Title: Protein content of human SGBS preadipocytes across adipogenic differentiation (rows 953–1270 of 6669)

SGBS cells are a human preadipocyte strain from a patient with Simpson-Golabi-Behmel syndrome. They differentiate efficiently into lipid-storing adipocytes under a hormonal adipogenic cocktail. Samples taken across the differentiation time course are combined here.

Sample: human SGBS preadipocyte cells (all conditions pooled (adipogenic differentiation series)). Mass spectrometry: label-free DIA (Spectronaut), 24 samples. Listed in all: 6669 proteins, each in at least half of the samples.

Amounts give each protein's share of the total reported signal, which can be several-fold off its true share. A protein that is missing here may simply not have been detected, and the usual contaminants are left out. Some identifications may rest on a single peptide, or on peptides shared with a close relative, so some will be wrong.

FAP (Prolyl endopeptidase FAP): 160 ppm; ARL1 (ADP-ribosylation factor-like protein 1): 160 ppm; CSNK2A1 (Casein kinase II subunit alpha): 160 ppm; PHKA1 (Phosphorylase b kinase regulatory subunit alpha, skeletal muscle isoform): 160 ppm; ARCN1 (Coatomer subunit delta): 160 ppm; ACP1 (Low molecular weight phosphotyrosine protein phosphatase): 160 ppm; CAP1 (Adenylyl cyclase-associated protein 1): 160 ppm; SPCS1 (Signal peptidase complex subunit 1): 160 ppm; PPP1R7 (Protein phosphatase 1 regulatory subunit 7): 160 ppm; TRIM25 (E3 ubiquitin/ISG15 ligase TRIM25): 160 ppm; MRPS16 (Small ribosomal subunit protein bS16m): 160 ppm; SKP1 (S-phase kinase-associated protein 1): 160 ppm; CLINT1 (Clathrin interactor 1): 160 ppm; AGK (Acylglycerol kinase, mitochondrial): 160 ppm.
CPNE1 (Copine-1): 160 ppm; NAPA (Alpha-soluble NSF attachment protein): 160 ppm; DDB1 (DNA damage-binding protein 1): 160 ppm; PREB (Guanine nucleotide-exchange factor SEC12): 160 ppm; NDUFS5 (NADH dehydrogenase [ubiquinone] iron-sulfur protein 5): 160 ppm; RNPEP (Aminopeptidase B): 160 ppm; PSMD4 (26S proteasome non-ATPase regulatory subunit 4): 160 ppm; DDAH1 (N(G),N(G)-dimethylarginine dimethylaminohydrolase 1): 160 ppm; CYC1 (Cytochrome c1, heme protein, mitochondrial): 160 ppm; EBP (3-beta-hydroxysteroid-Delta(8),Delta(7)-isomerase): 160 ppm; MCCC1 (Methylcrotonoyl-CoA carboxylase subunit alpha, mitochondrial): 160 ppm; SAMM50 (Sorting and assembly machinery component 50 homolog): 160 ppm; KHSRP (Far upstream element-binding protein 2): 160 ppm; ADD1 (Alpha-adducin): 160 ppm.
TMED4 (Transmembrane emp24 domain-containing protein 4): 160 ppm; NAGA (Alpha-N-acetylgalactosaminidase): 160 ppm; GCN1 (Stalled ribosome sensor GCN1): 160 ppm; SCAMP3 (Secretory carrier-associated membrane protein 3): 160 ppm; OGDH (2-oxoglutarate dehydrogenase complex component E1): 160 ppm; DMAC1 (Distal membrane-arm assembly complex protein 1): 160 ppm, found in 22 of 24; PLPBP (Pyridoxal phosphate homeostasis protein): 160 ppm; STRAP (Serine-threonine kinase receptor-associated protein): 160 ppm; RABGEF1 (Rab5 GDP/GTP exchange factor): 160 ppm; ACO1 (Cytoplasmic aconitate hydratase): 160 ppm; VNN1 (Pantetheinase): 160 ppm, found in 16 of 24; LGALS8 (Galectin-8): 160 ppm; NUDC (Nuclear migration protein nudC): 160 ppm; SLC25A11 (Mitochondrial 2-oxoglutarate/malate carrier protein): 160 ppm.
CYB5B (Cytochrome b5 type B): 150 ppm; STX7 (Syntaxin-7): 150 ppm; PSMA6 (Proteasome subunit alpha type-6): 150 ppm; EIF2S1 (Eukaryotic translation initiation factor 2 subunit 1): 150 ppm; CYCS (Cytochrome c): 150 ppm; CREBZF (CREB/ATF bZIP transcription factor): 150 ppm; BAG2 (BAG family molecular chaperone regulator 2): 150 ppm; DTD2 (D-aminoacyl-tRNA deacylase 2): 150 ppm; AKR7A2 (Aflatoxin B1 aldehyde reductase member 2): 150 ppm; FKBP5 (Peptidyl-prolyl cis-trans isomerase FKBP5): 150 ppm; TUBA1C (Tubulin alpha-1C chain): 150 ppm; TNKS1BP1 (182 kDa tankyrase-1-binding protein): 150 ppm; TOMM70 (Mitochondrial import receptor subunit TOM70): 150 ppm; DBN1 (Drebrin): 150 ppm.
IMPA1 (Inositol monophosphatase 1): 150 ppm; DTYMK (Thymidylate kinase): 150 ppm; TIMM44 (Mitochondrial import inner membrane translocase subunit TIM44): 150 ppm; TYMP (Thymidine phosphorylase): 150 ppm; COX20 (Cytochrome c oxidase assembly protein COX20, mitochondrial): 150 ppm; TP53I3 (Quinone oxidoreductase PIG3): 150 ppm; RALB (Ras-related protein Ral-B): 150 ppm; PDIA5 (Protein disulfide-isomerase A5): 150 ppm; NEXN (Nexilin): 150 ppm; UAP1 (UDP-N-acetylhexosamine pyrophosphorylase): 150 ppm; CARS1 (Cysteine--tRNA ligase, cytoplasmic): 150 ppm; PCMT1 (Protein-L-isoaspartate(D-aspartate) O-methyltransferase): 150 ppm; EIF6 (Eukaryotic translation initiation factor 6): 150 ppm; MEGF9 (Multiple epidermal growth factor-like domains protein 9): 150 ppm.
DNAJA4 (DnaJ homolog subfamily A member 4): 150 ppm; EPM2A (Laforin, isoform 9): 150 ppm, found in 15 of 24; NUDT5 (ADP-sugar pyrophosphatase): 150 ppm; PMPCA (Mitochondrial-processing peptidase subunit alpha): 150 ppm; DARS1 (Aspartate--tRNA ligase, cytoplasmic): 150 ppm; PSPH (Phosphoserine phosphatase): 150 ppm; DAD1 (Dolichyl-diphosphooligosaccharide--protein glycosyltransferase subunit DAD1): 150 ppm; CCS (Copper chaperone for superoxide dismutase): 150 ppm; DNM1L (Dynamin-1-like protein): 150 ppm; ADAMTSL1 (ADAMTS-like protein 1): 150 ppm; ARF5 (ADP-ribosylation factor 5): 150 ppm; SLC27A3 (Long-chain fatty acid transport protein 3): 150 ppm; DDX6 (Probable ATP-dependent RNA helicase DDX6): 150 ppm; DBT (Lipoamide acyltransferase component of branched-chain alpha-keto acid dehydrogenase complex, mitochondrial): 150 ppm.
CLTB (Clathrin light chain B): 150 ppm; TARS1 (Threonine--tRNA ligase 1, cytoplasmic): 150 ppm; UTRN (Utrophin): 150 ppm; NPC1 (NPC intracellular cholesterol transporter 1): 150 ppm; KIF11 (Kinesin-like protein KIF11): 150 ppm, found in 18 of 24; RPS10-NUDT3 (RPS10-NUDT3 readthrough, Nudix hydrolase domain-containing protein): 150 ppm; SPCS3 (Signal peptidase complex subunit 3): 150 ppm; PSMD5 (26S proteasome non-ATPase regulatory subunit 5): 150 ppm; RRAS (Ras-related protein R-Ras): 140 ppm; TIAL1 (Nucleolysin TIAR): 140 ppm; ARPC5L (Actin-related protein 2/3 complex subunit 5-like protein): 140 ppm; RPL3 (Large ribosomal subunit protein uL3): 140 ppm; APOO (MICOS complex subunit MIC26): 140 ppm; AP1B1 (AP-1 complex subunit beta-1): 140 ppm.
SMTN (Smoothelin): 140 ppm; COL4A2 (Collagen alpha-2(IV) chain): 140 ppm; CAMK1D (Calcium/calmodulin-dependent protein kinase type 1D): 140 ppm, found in 15 of 24; RCN2 (Reticulocalbin-2): 140 ppm; IMPDH2 (Inosine-5'-monophosphate dehydrogenase 2): 140 ppm; ACAD9 (Complex I assembly factor ACAD9, mitochondrial): 140 ppm; QARS1 (Glutamine--tRNA ligase): 140 ppm; MFSD1 (Lysosomal dipeptide transporter MFSD1): 140 ppm; SEC61A1 (Protein transport protein Sec61 subunit alpha isoform 1): 140 ppm; SYNJ2 (Synaptojanin-2): 140 ppm, found in 23 of 24; PSMF1 (Proteasome inhibitor PI31 subunit): 140 ppm; PAK2 (Serine/threonine-protein kinase PAK 2): 140 ppm; MLEC (Malectin): 140 ppm; PFKL (ATP-dependent 6-phosphofructokinase, liver type): 140 ppm.
PYGL (Glycogen phosphorylase, liver form): 140 ppm; VKORC1L1 (Isoform of Q8N0U8, Vitamin-K-epoxide reductase (warfarin-sensitive)): 140 ppm; LMNB1 (Lamin-B1): 140 ppm; PECR (Peroxisomal trans-2-enoyl-CoA reductase): 140 ppm, found in 20 of 24; HDGF (Hepatoma-derived growth factor): 140 ppm; UBFD1 (Ubiquitin domain-containing protein UBFD1): 140 ppm; PITRM1 (Presequence protease, mitochondrial): 140 ppm; CMC2 (COX assembly mitochondrial protein 2 homolog): 140 ppm; RPS3A (Small ribosomal subunit protein eS1): 140 ppm; CORO1C (Coronin-1C): 140 ppm; HNRNPH1 (Heterogeneous nuclear ribonucleoprotein H): 140 ppm; CRYZ (Quinone oxidoreductase): 140 ppm; PTMA (Prothymosin alpha): 140 ppm; ARHGAP17 (Rho GTPase-activating protein 17): 140 ppm.
ACOT7 (Cytosolic acyl coenzyme A thioester hydrolase): 140 ppm; DSTYK (Dual serine/threonine and tyrosine protein kinase): 140 ppm; BCL2L2 (Bcl-2-like protein 2): 140 ppm; AKR1A1 (Aldo-keto reductase family 1 member A1): 140 ppm; NDUFB7 (NADH dehydrogenase [ubiquinone] 1 beta subcomplex subunit 7): 140 ppm; PAFAH1B1 (Platelet-activating factor acetylhydrolase IB subunit beta): 140 ppm; GSTM1 (Glutathione S-transferase Mu 1): 140 ppm; MEST (Mesoderm-specific transcript homolog protein): 140 ppm; GMPS (GMP synthase [glutamine-hydrolyzing]): 140 ppm; ATP5ME (ATP synthase F(0) complex subunit e, mitochondrial): 140 ppm; FAM98B (Protein FAM98B): 140 ppm; STOML2 (Stomatin-like protein 2, mitochondrial): 140 ppm; WARS1 (Tryptophan--tRNA ligase, cytoplasmic): 140 ppm; PNPLA2 (Patatin-like phospholipase domain-containing protein 2): 140 ppm.
LRPPRC (Leucine-rich PPR motif-containing protein, mitochondrial): 140 ppm; NDUFS7 (NADH dehydrogenase [ubiquinone] iron-sulfur protein 7, mitochondrial): 130 ppm; PRKDC (DNA-dependent protein kinase catalytic subunit): 130 ppm; ACP2 (Lysosomal acid phosphatase): 130 ppm; DCAF8 (DDB1- and CUL4-associated factor 8): 130 ppm; GLRX3 (Glutaredoxin-3): 130 ppm; NIBAN2 (Protein Niban 2): 130 ppm; PLOD1 (Procollagen-lysine,2-oxoglutarate 5-dioxygenase 1): 130 ppm; BPNT2 (Golgi-resident adenosine 3',5'-bisphosphate 3'-phosphatase): 130 ppm; SURF4 (Surfeit locus protein 4): 130 ppm; MYO1B (Unconventional myosin-Ib): 130 ppm; HMGCL (Hydroxymethylglutaryl-CoA lyase, mitochondrial): 130 ppm; PGM3 (Phosphoacetylglucosamine mutase): 130 ppm; MESD (LRP chaperone MESD): 130 ppm.
TIMM9 (Mitochondrial import inner membrane translocase subunit Tim9): 130 ppm; ITPA (Inosine triphosphate pyrophosphatase): 130 ppm; NLN (Neurolysin, mitochondrial): 130 ppm; OCIAD1 (OCIA domain-containing protein 1): 130 ppm; GOLGA4 (Golgin subfamily A member 4): 130 ppm; GPC1 (Glypican-1): 130 ppm; MAVS (Mitochondrial antiviral-signaling protein): 130 ppm; ENOPH1 (Enolase-phosphatase E1): 130 ppm; NACA (Nascent polypeptide-associated complex subunit alpha, muscle-specific form): 130 ppm; COA6 (Cytochrome c oxidase assembly factor 6 homolog): 130 ppm; GLB1 (Beta-galactosidase): 130 ppm; PCCB (Propionyl-CoA carboxylase beta chain, mitochondrial): 130 ppm; RABL3 (Rab-like protein 3): 130 ppm; ACSL4 (Long-chain-fatty-acid--CoA ligase 4): 130 ppm.
EPRS1 (Bifunctional glutamate/proline--tRNA ligase): 130 ppm; MT-ND1 (NADH-ubiquinone oxidoreductase chain 1): 130 ppm; CARHSP1 (Calcium-regulated heat-stable protein 1): 130 ppm; H6PD (GDH/6PGL endoplasmic bifunctional protein): 130 ppm; MTPN (Myotrophin): 130 ppm; PPIE (Peptidyl-prolyl cis-trans isomerase E): 130 ppm; NANS (N-acetylneuraminate-9-phosphate synthase): 130 ppm; SNRPA1 (U2 small nuclear ribonucleoprotein A'): 130 ppm; PARVA (Alpha-parvin): 130 ppm; IDI1 (Isopentenyl-diphosphate Delta-isomerase 1): 130 ppm; PALM2AKAP2 (PALM2-AKAP2 fusion protein): 130 ppm; NCALD (Neurocalcin-delta): 130 ppm; PPP1CA (Serine/threonine-protein phosphatase PP1-alpha catalytic subunit): 130 ppm; CYRIB (CYFIP-related Rac1 interactor B): 130 ppm.
PPIL1 (Peptidyl-prolyl cis-trans isomerase-like 1): 130 ppm; UFD1 (Ubiquitin recognition factor in ER-associated degradation protein 1): 130 ppm; BASP1 (Brain acid soluble protein 1): 130 ppm; ELOB (Elongin-B): 130 ppm; MANF (Mesencephalic astrocyte-derived neurotrophic factor): 130 ppm; DPM3 (Dolichol-phosphate mannosyltransferase subunit 3): 130 ppm; CTPS1 (CTP synthase 1): 130 ppm; PDCD6 (Programmed cell death protein 6): 130 ppm; GMPPB (Mannose-1-phosphate guanylyltransferase catalytic subunit beta): 130 ppm; UBE2K (Ubiquitin-conjugating enzyme E2 K): 130 ppm; SNRPG (Small nuclear ribonucleoprotein G): 130 ppm; EIF3K (Eukaryotic translation initiation factor 3 subunit K): 130 ppm; PPP2R2A (Serine/threonine-protein phosphatase 2A 55 kDa regulatory subunit B alpha isoform): 130 ppm; NOP56 (Nucleolar protein 56): 130 ppm.
LAMP2 (Lysosome-associated membrane glycoprotein 2): 130 ppm; MRPS28 (Small ribosomal subunit protein bS1m): 130 ppm; TIMM10 (Mitochondrial import inner membrane translocase subunit Tim10): 130 ppm; VMA21 (Vacuolar ATPase assembly integral membrane protein VMA21): 130 ppm; ITGA7 (Integrin alpha-7): 130 ppm; ENPEP (Glutamyl aminopeptidase): 130 ppm; PSMB4 (Proteasome subunit beta type-4): 130 ppm; NRAS (GTPase NRas): 130 ppm; STBD1 (Starch-binding domain-containing protein 1): 130 ppm; UROD (Uroporphyrinogen decarboxylase): 130 ppm; CYB5R1 (NADH-cytochrome b5 reductase 1): 130 ppm; BST1 (ADP-ribosyl cyclase/cyclic ADP-ribose hydrolase 2): 120 ppm; VMP1 (Vacuole membrane protein 1): 120 ppm; MAPRE1 (Microtubule-associated protein RP/EB family member 1): 120 ppm.
PTGR1 (Prostaglandin reductase 1): 120 ppm; SLC25A20 (Mitochondrial carnitine/acylcarnitine carrier protein): 120 ppm; AAK1 (AP2-associated protein kinase 1): 120 ppm; EHBP1 (EH domain-binding protein 1): 120 ppm; LYPLA1 (Acyl-protein thioesterase 1): 120 ppm; MAP4K4 (Mitogen-activated protein kinase kinase kinase kinase 4): 120 ppm; SYNJ2BP-COX16 (SYNJ2BP-COX16 readthrough, Cytochrome c oxidase assembly protein COX16 homolog, mitochondrial): 120 ppm; CISD2 (CDGSH iron-sulfur domain-containing protein 2): 120 ppm; TUBG1 (Tubulin gamma-1 chain): 120 ppm; SUGT1 (Protein SGT1 homolog): 120 ppm; ARMT1 (Damage-control phosphatase ARMT1): 120 ppm; CORO1B (Coronin-1B): 120 ppm; UBE2D3/UBE2D2 (Ubiquitin-conjugating enzyme E2 D3): 120 ppm; ABRACL (Costars family protein ABRACL): 120 ppm.
SCRN1 (Secernin-1): 120 ppm; SF3B2 (Splicing factor 3B subunit 2): 120 ppm; HDHD2 (Haloacid dehalogenase-like hydrolase domain-containing protein 2): 120 ppm; PEA15 (Astrocytic phosphoprotein PEA-15): 120 ppm; CLIC2 (Chloride intracellular channel protein 2): 120 ppm; EPHA2 (Ephrin type-A receptor 2): 120 ppm; EPDR1 (Mammalian ependymin-related protein 1): 120 ppm; GNA11 (Guanine nucleotide-binding protein subunit alpha-11): 120 ppm; NPTN (Neuroplastin): 120 ppm; AP3B1 (AP-3 complex subunit beta-1): 120 ppm; PTBP1 (Polypyrimidine tract-binding protein 1): 120 ppm; RMDN3 (Regulator of microtubule dynamics protein 3): 120 ppm; JPT2 (Jupiter microtubule associated homolog 2): 120 ppm; DCXR (L-xylulose reductase): 120 ppm.
ARL8A (ADP-ribosylation factor-like protein 8A): 120 ppm; CLTCL1 (Clathrin heavy chain 2): 120 ppm; TXNL1 (Thioredoxin-like protein 1): 120 ppm; KARS1 (Lysine--tRNA ligase): 120 ppm; HNRNPUL1 (Heterogeneous nuclear ribonucleoprotein U-like protein 1): 120 ppm; P3H1 (Prolyl 3-hydroxylase 1): 120 ppm; PSMC5 (26S proteasome regulatory subunit 8): 120 ppm; NDUFA12 (NADH dehydrogenase [ubiquinone] 1 alpha subcomplex subunit 12): 120 ppm; DBNL (Drebrin-like protein): 120 ppm; EXOSC10 (Exosome complex component 10): 120 ppm; CRAT (Carnitine O-acetyltransferase): 120 ppm; ALDH1L2 (Mitochondrial 10-formyltetrahydrofolate dehydrogenase): 120 ppm; UPF1 (Regulator of nonsense transcripts 1): 120 ppm; LSM3 (U6 snRNA-associated Sm-like protein LSm3): 120 ppm, found in 23 of 24.
GRHPR (Glyoxylate reductase/hydroxypyruvate reductase): 120 ppm; TSN (Translin): 120 ppm; TRIQK (Triple QxxK/R motif-containing protein): 120 ppm; SEPTIN3 (Neuronal-specific septin-3): 120 ppm; MAP1LC3B2/MAP1LC3B (Microtubule-associated protein 1 light chain 3 beta 2): 120 ppm; PLEKHO2 (Pleckstrin homology domain-containing family O member 2): 120 ppm; PFDN1 (Prefoldin subunit 1): 120 ppm; NDUFS2 (NADH dehydrogenase [ubiquinone] iron-sulfur protein 2, mitochondrial): 120 ppm; RAP2A (Ras-related protein Rap-2a): 120 ppm; HNRNPF (Heterogeneous nuclear ribonucleoprotein F): 120 ppm; HNRNPL (Heterogeneous nuclear ribonucleoprotein L): 120 ppm; EIF3G (Eukaryotic translation initiation factor 3 subunit G): 120 ppm; STARD3 (Isoform of Q14849, MENTAL domain-containing protein): 120 ppm; DDX17 (Probable ATP-dependent RNA helicase DDX17): 120 ppm.
COL3A1 (Collagen alpha-1(III) chain): 120 ppm; YWHAH (14-3-3 protein eta): 120 ppm; RALY (RNA-binding protein Raly): 120 ppm; ACY1 (Aminoacylase-1): 120 ppm; PDHX (Pyruvate dehydrogenase protein X component, mitochondrial): 120 ppm; NDUFA13 (NADH dehydrogenase [ubiquinone] 1 alpha subcomplex subunit 13): 120 ppm; DNPEP (Aspartyl aminopeptidase): 120 ppm; HMOX2 (Heme oxygenase 2): 120 ppm; BOLA2 (BolA-like protein 2): 120 ppm; CDC37 (Hsp90 co-chaperone Cdc37): 120 ppm; COX7B (Cytochrome c oxidase subunit 7B, mitochondrial): 120 ppm; NUCB2 (Nucleobindin-2): 120 ppm; MACROH2A1 (Core histone macro-H2A.1): 120 ppm; CAD (Multifunctional protein CAD): 120 ppm.
PGP (Glycerol-3-phosphate phosphatase): 120 ppm; ALDH18A1 (Delta-1-pyrroline-5-carboxylate synthase): 120 ppm; CNP (2',3'-cyclic-nucleotide 3'-phosphodiesterase): 120 ppm; PSMA1 (Proteasome subunit alpha type-1): 120 ppm; COPB1 (Coatomer subunit beta): 110 ppm; ETF1 (Eukaryotic peptide chain release factor subunit 1): 110 ppm; RAB13 (Ras-related protein Rab-13): 110 ppm; HSPH1 (Heat shock protein 105 kDa): 110 ppm; CUEDC1 (CUE domain-containing protein 1): 110 ppm; ARF6 (ADP-ribosylation factor 6): 110 ppm; GET4 (Golgi to ER traffic protein 4 homolog): 110 ppm; STMN1 (Stathmin): 110 ppm; MRPL58 (Large ribosomal subunit protein mL62): 110 ppm; TSG101 (Tumor susceptibility gene 101 protein): 110 ppm.
ATOX1 (Copper transport protein ATOX1): 110 ppm; SRP68 (Signal recognition particle subunit SRP68): 110 ppm; ACACA (Acetyl-CoA carboxylase 1): 110 ppm; HNRNPDL (Heterogeneous nuclear ribonucleoprotein D-like): 110 ppm; TMEM109 (Voltage-gated monoatomic cation channel TMEM109): 110 ppm; GFUS (GDP-L-fucose synthase): 110 ppm; GGH (Gamma-glutamyl hydrolase): 110 ppm; DPP3 (Dipeptidyl peptidase 3): 110 ppm; ABHD10 (Palmitoyl-protein thioesterase ABHD10, mitochondrial): 110 ppm; DIAPH2 (Protein diaphanous homolog 2): 110 ppm; PFDN4 (Prefoldin subunit 4): 110 ppm; HMGB2 (High mobility group protein B2): 110 ppm; LRRC47 (Leucine-rich repeat-containing protein 47): 110 ppm; CD59 (CD59 glycoprotein): 110 ppm.
ADPRS (ADP-ribosylhydrolase ARH3): 110 ppm; CNN3 (Calponin-3): 110 ppm; STXBP1 (Syntaxin-binding protein 1): 110 ppm; SSB (Lupus La protein): 110 ppm; WDR77 (Methylosome protein WDR77): 110 ppm; PDK1 ([Pyruvate dehydrogenase (acetyl-transferring)] kinase isozyme 1, mitochondrial): 110 ppm; MYG1 (MYG1 exonuclease): 110 ppm; EIF3H (Eukaryotic translation initiation factor 3 subunit H): 110 ppm; FDXR (NADPH:adrenodoxin oxidoreductase, mitochondrial): 110 ppm; GSTM3 (Glutathione S-transferase Mu 3): 110 ppm.